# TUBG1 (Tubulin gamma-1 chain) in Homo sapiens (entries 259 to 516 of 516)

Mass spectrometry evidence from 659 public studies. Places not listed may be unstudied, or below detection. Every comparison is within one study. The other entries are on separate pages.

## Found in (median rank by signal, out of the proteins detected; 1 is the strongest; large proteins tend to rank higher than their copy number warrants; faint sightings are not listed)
NALM-6 cells	#2600 of 8100 (1 study)
differentiated neurons	#1600 of 3200 (1 study)
astrocytes	#1800 of 4000 (2 studies, 970 to 2700)
mature monocyte-derived dendritic cells (Homo sapiens with human herpesvirus 1)	#1800 of 3800 (1 study)
cerebral organoids	#2300 of 6500 (4 studies, 1800 to 2500)
pancreatic tumor	#2500 of 7600 (1 study)
low-grade serous ovarian carcinoma cell lines	#2200 of 5500 (1 study)
MCF10A cells	#2400 of 6800 (6 studies, 1300 to 3000)
KCNR cells	#2700 of 8700 (1 study)
substantia nigra	#2100 of 5200 (1 study)
iPSC-derived endothelial cells	#2400 of 6700 (1 study)
thoracic aorta	#2400 of 6800 (1 study)
SU.86.86 cells	#2600 of 7900 (1 study)
HFF-1 cells (Homo sapiens with Monkeypox virus)	#1600 of 3000 (1 study)
CD4+ T cells	#2600 of 7700 (1 study)
neuroepithelial stem cells	#1700 of 3200 (1 study)
iPSC-derived astrocytes (Homo sapiens with JC polyomavirus)	#2600 of 7600 (1 study)
subcutaneous adipose tissue	#2100 of 4800 (2 studies, 1900 to 2200)
osteosarcoma cells	#2500 of 7100 (1 study)
VCaP cells	#2500 of 7100 (1 study)
urothelial tumor cells	#1800 of 3700 (1 study)
stem cell-derived cardiomyocyte aggregates	#1900 of 4000 (1 study)
blood platelets	#1800 of 3700 (2 studies, 1400 to 2200)
oral squamous cell carcinoma	#2000 of 4600 (1 study)
OCI cells	#1600 of 2900 (1 study)
induced neurons	#2600 of 7600 (3 studies, 2000 to 2800)
blood neutrophils	#1900 of 4000 (6 studies, 1700 to 2100)
monocyte-derived mature dendritic cells (Homo sapiens with Human alphaherpesvirus 2)	#1900 of 3900 (1 study)
WM-266-4 cells	#1500 of 2500 (1 study)
epidermis	#1600 of 2600 (1 study)
temporal cortex	#2000 of 4300 (1 study)
MEG-01 cells	#2600 of 7300 (2 studies, 2000 to 3200)
monocyte-derived macrophages	#2300 of 5800 (3 studies, 2000 to 2700)
PSN1 cells	#2900 of 8900 (1 study)
BT12 cells	#1500 of 2400 (1 study)
dermal fibroblasts	#2300 of 5800 (6 studies, 1900 to 3400)
monocyte-derived mature dendritic cells	#1900 of 3900 (1 study)
pluripotent stem cells	#2300 of 5600 (1 study)
OVSAHO cells	#2200 of 5000 (1 study)
OVCAR-3 cells	#2900 of 8700 (2 studies, 2300 to 3500)
mitral valve	#1700 of 3000 (1 study)
fibroblasts	#2100 of 4700 (3 studies, 1700 to 2300)
monocyte-derived mature dendritic cells (Homo sapiens with Human alphaherpesvirus 1)	#1900 of 3900 (1 study)
kidney cortex	#2500 of 6200 (1 study)
ovarian tumor	#3000 of 8900 (1 study)
Hs 578T cells	#2400 of 5600 (2 studies, 1100 to 3600)
metastatic pancreatic ductal adenocarcinoma tumor	#2700 of 7000 (1 study)
mature monocyte-derived dendritic cells	#2000 of 3800 (1 study)
luminal progenitor cells	#2400 of 5800 (1 study)
prostate cancer organoids	#2700 of 7100 (1 study)
trophoblast stem cells	#2100 of 4400 (1 study)
SK-BR-3 cells	#2400 of 5700 (2 studies, 1800 to 3100)
Huh7 cells (Homo sapiens with SARS coronavirus)	#2600 of 6500 (1 study)
transplanted colon organoids	#2200 of 4700 (1 study)
kidney tubular epithelial cells	#3100 of 9200 (1 study)
skull	#2100 of 4200 (2 studies, 2000 to 2300)
neural stem cells	#3000 of 8400 (2 studies, 1800 to 4200)
iPSC-derived midbrain progenitor cells	#2700 of 6700 (1 study)
iPSC-derived cardioids	#2200 of 4600 (1 study)
VM-Cub-1 cells	#1600 of 2400 (1 study)
T cells	#2300 of 4800 (4 studies, 1300 to 2900)
dentate gyrus	#2300 of 4900 (1 study)
brain microvascular endothelial cells	#2300 of 4700 (4 studies, 1800 to 4700)
pancreatic neuroendocrine neoplasm	#2800 of 7000 (1 study)
brain	#2500 of 5500 (2 studies, 2400 to 2500)
kidney organoids	#2000 of 3500 (1 study)
pelvis bone marrow	#2500 of 5500 (1 study)
cartilage chondrocytes	#1800 of 3100 (1 study)
intrahepatic cholangiocarcinoma cell lines	#1700 of 2700 (1 study)
coronary artery smooth muscle cells	#2100 of 3800 (1 study)
urothelial cells (Homo sapiens with BK polyomavirus)	#2900 of 7500 (1 study)
cardiac organoids	#1900 of 3400 (1 study)
RERF-LC-KJ cells	#1900 of 3300 (1 study)
mesangial cells	#2800 of 6800 (1 study)
left ventricle	#2500 of 5300 (4 studies, 2100 to 3200)
cancer-associated fibroblasts	#2800 of 6700 (2 studies, 1800 to 3800)
exocrine pancreas	#2600 of 5800 (2 studies, 1900 to 3300)
MDA-MB-468 cells	#2800 of 6700 (3 studies, 2100 to 3000)
exocrine pancreas parenchyma	#2600 of 5900 (1 study)
Purkinje cells	#2000 of 3400 (1 study)
colon	#2300 of 4600 (2 studies, 2100 to 2500)
lung	#2600 of 5800 (3 studies, 1600 to 4200)
premotor cortex	#2100 of 3700 (1 study)
MDA-MB-231-LM2 cells	#2600 of 5600 (1 study)
AMO-1 cells	#2500 of 5300 (1 study)
HT-1080 cells	#3200 of 8500 (2 studies, 1600 to 4800)
astrocytes (Homo sapiens with Severe acute respiratory syndrome coronavirus 2)	#2600 of 5600 (1 study)
urothelial cells	#3000 of 7500 (1 study)
melanoma	#2700 of 6100 (2 studies, 1800 to 3600)
HSC-6 cells	#2000 of 3200 (1 study)
BT-20 cells	#3200 of 8100 (1 study)
myotubes	#2400 of 4800 (1 study)
aortic smooth muscle cells	#2600 of 5300 (1 study)
hippocampal graft (Homo sapiens with Mus musculus)	#3100 of 7600 (1 study)
skeletal muscle myotubes	#2100 of 3300 (1 study)
skin	#2500 of 4700 (3 studies, 1900 to 3400)
intermediate monocytes	#2300 of 4100 (1 study)
NBL-S cells	#2300 of 3900 (1 study)
cultured breast cell line	#3000 of 6900 (1 study)
right atrium	#2600 of 5200 (1 study)
OV231 cells	#3100 of 7200 (1 study)
MCF7 and T47D cells	#3200 of 7400 (1 study)
CD4+CCR6+ T cells	#2600 of 5000 (1 study)
heart	#2400 of 4300 (2 studies, 2400 to 2500)
pancreatic stroma	#2700 of 5300 (1 study)
granulosa cells	#2800 of 5700 (1 study)
dermal microvascular endothelial cells	#3000 of 6700 (2 studies, 1900 to 4100)
A549 cells (Homo sapiens with Simian adenovirus Y25 with Severe acute respiratory syndrome coronavirus 2)	#3000 of 6400 (1 study)
astrocytes (Homo sapiens with Human immunodeficiency virus 1 with Severe acute respiratory syndrome coronavirus 2)	#2800 of 5600 (1 study)
Calu-3 cells (Homo sapiens with Severe acute respiratory syndrome coronavirus 2)	#3200 of 7400 (4 studies, 2300 to 4200)
pericytes	#3000 of 6500 (1 study)
cerebellum	#2200 of 3600 (2 studies, 1900 to 2600)
KBM-7 cells	#3200 of 7500 (1 study)
HMC3 cells	#3300 of 8100 (2 studies, 2900 to 3800)
SNU-C5 cells (Homo sapiens with Escherichia coli)	#3600 of 9100 (1 study)
EBC-1 cells	#3200 of 7100 (1 study)
breast	#3100 of 6600 (2 studies, 2500 to 3600)
NIH:OVCAR-3 cells	#2600 of 4900 (1 study)
MRC-5 cells (Homo sapiens with Simian adenovirus Y25 with Severe acute respiratory syndrome coronavirus 2)	#2900 of 5900 (1 study)
osteoblasts	#3200 of 7100 (1 study)
breast tumor	#2600 of 4700 (4 studies, 1600 to 2800)
A673 cells	#3100 of 6300 (1 study)
interventricular septum	#2800 of 5400 (1 study)
HaCaT cells (Homo sapiens with Human alphaherpesvirus 1)	#2900 of 5800 (1 study)
SNU-C5 cells	#3500 of 8000 (1 study)
placental villi (Homo sapiens with Zika virus)	#2200 of 3200 (1 study)
frontal cortex	#2800 of 5100 (2 studies, 2200 to 3400)
Calu-3 cells	#3400 of 7400 (2 studies, 3300 to 3400)
KURAMOCHI cells	#2800 of 5100 (1 study)
gingival fibroblasts (Homo sapiens with Human alphaherpesvirus 1)	#2800 of 5200 (1 study)
MRC-5 cells	#3000 of 5900 (1 study)
primary hepatocytes	#2900 of 5400 (2 studies, 2900 to 3000)
CaOV3 cells	#2900 of 5000 (1 study)
pericytes (Homo sapiens with Human immunodeficiency virus 1 with Severe acute respiratory syndrome coronavirus 2)	#3200 of 6500 (1 study)
PEO1 cells	#3200 of 6300 (1 study)
pericytes (Homo sapiens with Severe acute respiratory syndrome coronavirus 2)	#3300 of 6500 (1 study)
renal proximal tubular epithelial cells (Homo sapiens with BK polyomavirus)	#3500 of 7500 (1 study)
skeletal muscle	#2700 of 4400 (2 studies, 2600 to 2900)
induced hepatocytes	#3200 of 5900 (1 study)
articular chondrocytes	#3500 of 7200 (1 study)
hippocampus	#2700 of 4100 (2 studies, 2500 to 2900)
liver	#3000 of 5100 (6 studies, 1300 to 3600)
head and neck squamous cell carcinoma tumor	#4000 of 9200 (1 study)
renal proximal tubular epithelial cells	#3600 of 7500 (1 study)
glioblastoma cells	#3400 of 6400 (3 studies, 2000 to 3700)
bone marrow plasma cells	#2700 of 3900 (1 study)
myocardium	#3300 of 6000 (1 study)
heart left ventricle	#3500 of 6800 (2 studies, 3000 to 4000)
bronchoalveolar lavage fluid	#2900 of 4600 (1 study)
T2 cells	#3000 of 4700 (1 study)
carotid atherosclerotic plaque	#2900 of 4400 (1 study)
tumor	#3500 of 6200 (1 study)
iPSC-derived neural cells	#4000 of 8300 (1 study)
JJN-3 cells	#4100 of 8400 (1 study)
pleura	#3400 of 5500 (1 study)
iPSC-derived astrocytes	#3800 of 6900 (3 studies, 3200 to 3900)
K029A cells	#3800 of 6600 (1 study)
proximal tubular epithelial cells	#3800 of 6400 (1 study)
cholangiocytes	#4100 of 7500 (1 study)
N/TERT-1 keratinocytes	#4200 of 6900 (1 study)
NCI-H929 cells	#4700 of 8500 (1 study)
fibroblasts (Homo sapiens with human cytomegalovirus)	#4400 of 6600 (1 study)
293T cells	#4800 of 7600 (1 study)
293T cells (Homo sapiens with Severe acute respiratory syndrome coronavirus 2)	#4900 of 7600 (1 study)
mammary xenograft tumor (Homo sapiens with Mus musculus)	#5300 of 8100 (1 study)
iPSC-derived neuronal cells	#5200 of 7600 (1 study)

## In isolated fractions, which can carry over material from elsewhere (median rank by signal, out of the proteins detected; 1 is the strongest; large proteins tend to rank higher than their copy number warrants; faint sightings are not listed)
KE-37 cells, centrosomes	#50 of 3000 (1 study)
HEK293 cells, polysome fractions 9-10	#210 of 2900 (1 study)
T128 cells, cell surface	#390 of 2800 (1 study)
PNT2 cells, membranes	#450 of 3000 (1 study)
SK-BR-3 cells, membranes	#420 of 2500 (1 study)
primary NK cells, extracellular vesicles	#380 of 1700 (1 study)
HEK293 cells, polysome fractions 11-20	#470 of 2300 (1 study)
Jurkat cells, extracellular vesicles	#610 of 3600 (1 study)
HEK293F cells, cytoplasm	#1100 of 5700 (1 study)
angular gyrus, Sarkosyl-soluble fraction	#960 of 4000 (1 study)
HEK293 cells, mitochondria	#1300 of 7000 (2 studies, 1300 to 1400)
iPSC-derived cardiac fibroblast matrix, decellularized extracellular matrix	#1300 of 5700 (1 study)
A549 cells, early endosomes (Homo sapiens with Influenza A virus)	#1500 of 7400 (1 study)
foreskin fibroblasts, cytoplasm	#1400 of 5900 (1 study)
engineered vascular tissue, ECM-enriched extract (guanidine)	#1600 of 7800 (1 study)
BLaER1 cells, chromatin	#1300 of 4800 (1 study)
glioblastoma cells, mitochondria-associated membranes	#1700 of 7500 (1 study)
A549 cells, late endosomes (Homo sapiens with Influenza A virus)	#1700 of 7200 (1 study)
HEK293T cells, microsomes	#1700 of 6400 (1 study)
IMR-90 cells, insoluble fraction	#1900 of 7300 (1 study)
cerebral cortex, microvessels	#1800 of 6100 (1 study)
engineered vascular tissue, soluble extract	#2300 of 8100 (1 study)

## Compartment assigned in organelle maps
cytosol, including cytoskeleton	HCC827 cells, MCF7 cells, NCI-H322 cells, U251 cells
nucleus (UniProt gives cytoplasm and cytoskeleton)	U2OS cells, MRC-5 cells, THP-1 cells
cytosol	NCI-H1568 cells, NCI-H1975 cells, NCI-H2009 cells, NCI-H727 cells

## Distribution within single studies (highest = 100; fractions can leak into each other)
A375 cells 100, SK-MEL-1 cells 72, SH-4 cells 60, G-361 cells 54, down to RPMI-7951 cells 46
GIN8 cells 100, GIN28 cells 92, GIN31 cells 77, astrocytes 45
SK-OV-3 cells 100, JHOC-5 cells 83, IGROV1 cells 80, ES-2 cells 68, down to CaOV3 cells 32
fractions of MDA-MB-231 cells: small extracellular vesicles 100, blebbisomes 78, large extracellular vesicles 72, motile vesicles 48

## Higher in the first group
primary B cells isolated from human peripheral blood and cultured; EBV infection (4 days) vs uninfected: 1.6-fold (n=3)
primary B cells isolated from human peripheral blood and cultured; EBV infection (7 days) vs uninfected: 1.6-fold (n=3)
primary B cells isolated from human peripheral blood and cultured; EBV infection (14 days) vs uninfected: 1.6-fold (n=3)
primary B cells isolated from human peripheral blood and cultured; EBV infection (28 days) vs uninfected: 1.5-fold (n=3)
human neocortex-derived neuroepithelial stem cell cultures; 90 days of differentiation vs undifferentiated stem cells: 2-fold (n=3)
FACS-sorted erythroid cells from in vitro differentiation of human CD34+ hematopoietic stem and progenitor cells; polychromatophilic stage vs late basophilic stage: 1.7-fold (n=4)
human HEK293T cells; MG132 vs DMSO in complete medium: 1.7-fold (n=4)
H9 human embryonic stem cells differentiating into induced neurons by NGN2 induction; day 8 vs day 0 of neuronal differentiation: 1.4-fold (n=2)
H9 human embryonic stem cells differentiating into induced neurons by NGN2 induction; day 10 vs day 0 of neuronal differentiation: 1.3-fold (n=2)
H9 human embryonic stem cells differentiating into induced neurons by NGN2 induction; day 12 vs day 0 of neuronal differentiation: 1.4-fold (n=2)
human induced pluripotent stem cells 201B7 vs human dermal fibroblasts HDF1388 in culture; iPSC 201B7 vs parental dermal fibroblasts: 2.5-fold (n=3)
liver tissue from patients with hepatocellular carcinoma; hepatocellular carcinoma tumor vs adjacent non-tumor tissue: 1.9-fold (n=124)

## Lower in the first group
human 1BR3-hTERT immortalized fibroblasts; 6 Gy irradiation (48 h) vs untreated, in PBRM1 knockout cells: 1.5-fold (n=2)
chromatin fraction of human BLaER1 cells; 24 h after induction vs uninduced, both DMSO vehicle: 1.8-fold (n=3)
human bone marrow-derived mesenchymal stromal cells expanded in culture; adipogenic differentiation (14 days) vs undifferentiated: 2.7-fold (n=5)
brain tissue from human donors; c9+FTLD-TDP vs healthy control: 1.7-fold (n=10)
human CHLA-10 Ewing sarcoma cells with doxycycline-inducible EWSR1-FLI1 shRNA; doxycycline-induced EWSR1-FLI1 knockdown vs untreated: 1.7-fold (n=3)
human EW-22 Ewing sarcoma cells with doxycycline-inducible EWSR1-FLI1 shRNA; doxycycline-induced EWSR1-FLI1 knockdown vs untreated: 1.9-fold (n=3)
human EW-7 Ewing sarcoma cells with doxycycline-inducible EWSR1-FLI1 shRNA; doxycycline-induced EWSR1-FLI1 knockdown vs untreated: 1.6-fold (n=3)
laser-microdissected epithelial cells from human fallopian tube lesions and high-grade serous carcinoma; STIL vs FOXJ1-negative epithelium: 1.5-fold (n=8)
laser-microdissected epithelial cells from human fallopian tube lesions and high-grade serous carcinoma; invasive carcinoma vs FOXJ1-negative epithelium: 1.7-fold (n=6)
human induced pluripotent stem cells undergoing hepatogenic differentiation; day 12 of hepatogenic differentiation vs day 0 undifferentiated: 1.8-fold (n=4)
human induced pluripotent stem cells undergoing hepatogenic differentiation; day 12 of HC3X differentiation vs day 0 undifferentiated: 2-fold (n=4)
human induced pluripotent stem cells undergoing hepatogenic differentiation; day 20 of HC3X differentiation vs day 0 undifferentiated: 2.4-fold (n=4)
human HMC3 microglial cells; narciclasine (24 h) vs DMSO: 1.6-fold (n=3)
human HMC3 microglial cells; Torin2 (24 h) vs DMSO: 1.6-fold (n=3)
proliferative early-passage human IMR90 lung fibroblasts; Inflachromene (5 days) vs untreated: 1.5-fold (n=3)
human hiPSC-derived Ngn2-induced neurons vs human hiPSCs; Ngn2-induced neurons (18 days) vs hiPSCs: 2.1-fold (n=2)
decellularized extracellular matrix deposited by iPSC-derived cardiac fibroblasts; pro-fibrotic conditions (no bFGF, higher seeding density) vs control (bFGF): 2-fold (n=3)
human KOLF2.1J iPSCs differentiated into neurons in culture; day 21 of neuronal differentiation vs undifferentiated iPSCs: 1.6-fold (n=5)
human KOLF2.1J iPSCs differentiated into neurons in culture; day 28 of neuronal differentiation vs undifferentiated iPSCs: 1.8-fold (n=5)
human Ff-I01 iPSCs differentiated into hepatocyte-like cells in 2D culture; day 7 of differentiation vs day 0 iPSCs: 1.3-fold (n=3)
human Ff-I01 iPSCs differentiated into hepatocyte-like cells in 2D culture; day 11 of differentiation vs day 0 iPSCs: 1.4-fold (n=3)
human Ff-I01 iPSCs differentiated into hepatocyte-like cells in 2D culture; day 13 of differentiation vs day 0 iPSCs: 1.7-fold (n=3)
human Ff-I01 iPSCs differentiated into hepatocyte-like cells in 2D culture; day 17 of differentiation vs day 0 iPSCs: 2.6-fold (n=2)
human Ff-I01 iPSCs differentiated into hepatocyte-like cells in 2D culture; day 21 of differentiation vs day 0 iPSCs: 1.6-fold (n=3)
lysosomes isolated by Lyso-IP from human K562 CRISPRi cells (total lysosomal extract); ATP6V1E1 knockdown vs non-targeting control: 1.4-fold (n=3)
immortalized human KM155C25 skeletal muscle satellite cells; differentiation day 4 (96 h) vs proliferating myoblasts (day -1): 1.3-fold (n=3)
human LUHMES cells differentiated towards neurons in culture; day 15 of differentiation vs day 0, wild type: 1.7-fold (n=3)
human MDA-MB-231 breast cancer cells; palbociclib (7 days) vs DMSO, in serum-containing medium: 1.3-fold (n=2)
human MHH-ES-1 Ewing sarcoma cells with doxycycline-inducible EWSR1-FLI1 shRNA; doxycycline-induced EWSR1-FLI1 knockdown vs untreated: 2.1-fold (n=3)
primary human myotubes differentiated in culture from skeletal muscle myoblasts in serum-free medium; IGF1 supplementation vs none, day 10 of differentiation: 1.6-fold (n=4)
primary human myotubes differentiated in culture from skeletal muscle myoblasts in serum-free medium; day 10 vs day 1 of differentiation, with IGF1: 1.7-fold (n=4)
human SH-SY5Y neuroblastoma cells; differentiation for 10 days vs undifferentiated, wild type: 1.6-fold (n=3)
human SW620 colorectal cancer cells; oxaliplatin vs untreated, both with OGT knockdown: quantified only in siOGT (n=3)
human WI-38 fibroblast cells; aging vs control: 1.7-fold

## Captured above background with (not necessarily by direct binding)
anti-FLAG pull-downs from human 293GP cells; FLAG-RSK3 pull-down vs empty FLAG vector pull-down: quantified only in FLAG-RSK3 (n=3)
anti-CK1α immunoprecipitates from human cultured cells; wild-type (0 h) CK1α pull-down vs CK1α knockout: 3.3-fold (n=4)
anti-CK1α immunoprecipitates from human cultured cells; wild-type (2 h) CK1α pull-down vs CK1α knockout: 3.2-fold (n=4)
Strep affinity pull-downs from human HEK293T cells; TwinStrep-AMPK alpha1 pull-down vs vector control pull-down: 4.9-fold (n=3)
streptavidin-bead pull-downs from human HEK293T cell lysate; nucleosome pull-down vs empty beads: 10-fold (n=3)
streptavidin pull-downs of biotinylated proteins from human HEK293 T-REx cells expressing miniTurboID-V5; PRICKLE2 miniTurboID vs miniTurboID alone: 3.4-fold (n=5)
centrosome-bait immunoprecipitates from iPSC-derived human neurons (day 40); CP110 pull-down vs no-antibody control: quantified only in CP110 (n=4)
streptavidin pull-downs of biotinylated proteins from human MRC-5/hTERT lung fibroblasts expressing TurboID fusions; STAT1-TurboID vs TurboID-GFP, no IFN-α2: 3.8-fold (n=3)
streptavidin pull-downs of biotinylated proteins from human MRC-5/hTERT lung fibroblasts expressing TurboID fusions; STAT1-TurboID vs TurboID-GFP, both with IFN-α2 for 20 min: 3.7-fold (n=3)
anti-ITM2B immunoprecipitates from post-mortem human retina; mouse anti-ITM2B pull-down vs mouse IgG control: 14-fold (n=3, technical repeats)

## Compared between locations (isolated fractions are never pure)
cortical brain tissue of healthy adult humans; isolated cerebral vessels vs bulk cortical tissue: 2.8-fold higher (n=4)
conditioned medium of human DiFi colorectal cancer cells; exomeres vs extracellular vesicle pellet, 2D culture: 7.3-fold lower (n=3)
conditioned medium of human DiFi colorectal cancer cells; supermeres vs extracellular vesicle pellet, 2D culture: quantified only in EV pellet 2D (n=3)
Homo sapiens foreskin fibroblasts; nuclear vs cytoplasmic fraction, mock-infected: 1.5-fold lower (n=3)
Homo sapiens HEK293F cells; nuclear fraction vs cytoplasmic fraction: 1.8-fold lower (n=4)
extracellular vesicles from human MDA-MB-231 breast cancer cells; MoVes vs small EVs: 2-fold lower (n=3)
Homo sapiens; PC3 vs 22RV1 cells, both vehicle controls in full medium: 2.1-fold lower (n=2)